# Proteins labelled by a G-quadruplex-targeted biotin ligase compared with free miniTurbo in human HEK293T cells

G-quadruplexes are four-stranded DNA or RNA structures formed by guanine-rich sequences. To find proteins that sit on or near them, human HEK293T cells expressed G4PID, a miniTurbo biotin ligase engineered to bind G-quadruplexes. The comparison cells expressed miniTurbo alone. In both cases biotinylated proteins were captured on streptavidin beads, so proteins enriched with G4PID are candidate G-quadruplex neighbours rather than a whole-cell proteome.

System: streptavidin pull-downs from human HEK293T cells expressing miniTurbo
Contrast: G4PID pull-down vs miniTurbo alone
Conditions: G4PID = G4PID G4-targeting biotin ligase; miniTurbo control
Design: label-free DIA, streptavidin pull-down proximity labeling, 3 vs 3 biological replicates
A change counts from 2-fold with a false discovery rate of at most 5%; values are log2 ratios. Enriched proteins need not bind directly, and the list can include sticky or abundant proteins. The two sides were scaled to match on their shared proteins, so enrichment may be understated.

Of 342 proteins tested, 53 were enriched.

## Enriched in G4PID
Methylosome protein WDR77 (WDR77) [Q9BQA1]: +5.7; THO complex subunit 6 (THOC6) [Q86W42]: +4.6; NHP2-like protein 1 (SNU13) [P55769]: +4.3; DNA-directed RNA polymerases I, II, and III subunit RPABC1 (POLR2E) [P19388]: +4.1; THO complex subunit 3 (THOC3) [Q96J01]: +3.8; Single-stranded DNA-binding protein, mitochondrial (SSBP1) [Q04837]: +3.6; Histone H2B type 1-J (H2BC11/H2BC17/H2BC3/…) [P06899]: +3.3; Transcription initiation factor TFIID subunit 9B (TAF9B) [Q9HBM6]: +3.3; SWI/SNF-related matrix-associated actin-dependent regulator of chromatin subfamily B member 1 (SMARCB1) [Q12824]: +3.2; X-ray repair cross-complementing protein 6 (XRCC6) [P12956]: +3.1; B-cell CLL/lymphoma 7 protein family member C (BCL7C) [Q8WUZ0]: +3.0; H/ACA ribonucleoprotein complex subunit 2 (NHP2) [Q9NX24]: +2.8; Histone H2AX (H2AX) [P16104]: +2.7; THO complex subunit 1 (THOC1) [Q96FV9]: +2.6; H/ACA ribonucleoprotein complex subunit 1 (GAR1) [Q9NY12]: +2.6; Histone H2A type 1 (H2AC11/H2AC7/H2AC20/…) [P0C0S8]: +2.5; BRD4-interacting chromatin-remodeling complex-associated protein (BICRA) [Q9NZM4]: +2.4; H/ACA ribonucleoprotein complex subunit 3 (NOP10) [Q9NPE3]: +2.3; RRP15-like protein (RRP15) [Q9Y3B9]: +2.3; SWI/SNF complex subunit SMARCC1 (SMARCC1) [Q92922]: +2.2; DNA-directed RNA polymerases I, II, and III subunit RPABC3 (POLR2H) [P52434]: +2.1.
PHD finger protein 10 (PHF10) [Q8WUB8]: +2.0; SWI/SNF-related matrix-associated actin-dependent regulator of chromatin subfamily D member 1 (SMARCD1) [Q96GM5]: +2.0; H/ACA ribonucleoprotein complex non-core subunit NAF1 (NAF1) [Q96HR8]: +1.8; Probable ATP-dependent RNA helicase DDX41 (DDX41) [Q9UJV9]: +1.7; SWI/SNF-related matrix-associated actin-dependent regulator of chromatin subfamily D member 2 (SMARCD2) [Q92925]: +1.6; Protein polybromo-1 (PBRM1) [Q86U86]: +1.6; rRNA 2'-O-methyltransferase fibrillarin (FBL) [P22087]: +1.6; Large ribosomal subunit protein uL10 (RPLP0) [P05388]: +1.5; SWI/SNF complex subunit SMARCC2 (SMARCC2) [Q8TAQ2]: +1.5; X-ray repair cross-complementing protein 5 (XRCC5) [P13010]: +1.5; Putative small nuclear ribonucleoprotein G-like protein 15 (SNRPGP15/SNRPG) [A8MWD9]: +1.5; SWI/SNF-related matrix-associated actin-dependent regulator of chromatin subfamily E member 1 (SMARCE1) [Q969G3]: +1.4; Small nuclear ribonucleoprotein F (SNRPF) [P62306]: +1.3; Histone H2B type 1-K (H2BC12/H2BC12L/H2BC5/…) [O60814]: +1.1; Large ribosomal subunit protein P2 (RPLP2) [P05387]: +1.1.

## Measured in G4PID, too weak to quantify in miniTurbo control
Eukaryotic translation initiation factor 6 (EIF6) [P56537]: 3/3 replicates; Transcription initiation factor TFIID subunit 10 (TAF10) [Q12962]: 3/3 replicates; Barrier-to-autointegration factor (BANF1) [O75531]: 3/3 replicates; Protein arginine N-methyltransferase 5 (PRMT5) [O14744]: 3/3 replicates; Transcription initiation factor TFIID subunit 5 (TAF5) [Q15542]: 3/3 replicates; Nucleolar protein 11 (NOL11) [Q9H8H0]: 3/3 replicates; Transcription initiation factor TFIID subunit 6 (TAF6) [P49848]: 3/3 replicates; B-cell CLL/lymphoma 7 protein family member A (BCL7A) [Q4VC05]: 3/3 replicates; THO complex subunit 5 (THOC5) [Q13769]: 3/3 replicates; Splicing factor 3B subunit 3 (SF3B3) [Q15393]: 3/3 replicates; Transcription initiation factor TFIID subunit 9 (TAF9) [Q16594]: 3/3 replicates; Exosome complex component RRP41 (EXOSC4) [Q9NPD3]: 3/3 replicates; WD repeat-containing protein 43 (WDR43) [Q15061]: 3/3 replicates; Pre-mRNA-processing factor 19 (PRPF19) [Q9UMS4]: 3/3 replicates; U3 small nucleolar ribonucleoprotein protein IMP3 (IMP3) [Q9NV31]: 3/3 replicates; Polyadenylate-binding protein 4 (PABPC4) [Q13310]: 3/3 replicates; Pre-mRNA-splicing factor SPF27 (BCAS2) [O75934]: 3/3 replicates.

The enriched proteins fall into several nuclear complexes. These include the THO mRNA export complex (THOC1, THOC3, THOC5, THOC6), SWI/SNF chromatin remodellers (SMARCB1, SMARCC1, SMARCD1, PBRM1, BCL7A/C), TFIID subunits (TAF5, TAF6, TAF9, TAF10), the H/ACA snoRNP (NHP2, GAR1, NOP10, NAF1), histones and the WDR77–PRMT5 methylosome. Proximity labelling marks proteins near the ligase, not only direct binders. The mitochondrial mtDNA-binding protein SSBP1 is also enriched.